N-alpha-acetyltransferase 20 (NAA20) in Sus scrofa [ENSSSCP00000038921.2]

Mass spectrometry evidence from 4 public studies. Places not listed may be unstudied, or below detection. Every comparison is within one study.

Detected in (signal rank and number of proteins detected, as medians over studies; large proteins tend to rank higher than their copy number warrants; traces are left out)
- longissimus dorsi muscle | rank 2800 of 5100 (1 study)
- pancreas | rank 3500 of 6500 (2 studies, 3300 to 3700)
- pancreatic ductal organoids | rank 4000 of 8300 (1 study)

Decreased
- longissimus dorsi muscle of small-body Lijiang pigs | 6 months vs 0 months old, small-body Lijiang pigs | 1.5× (n=3)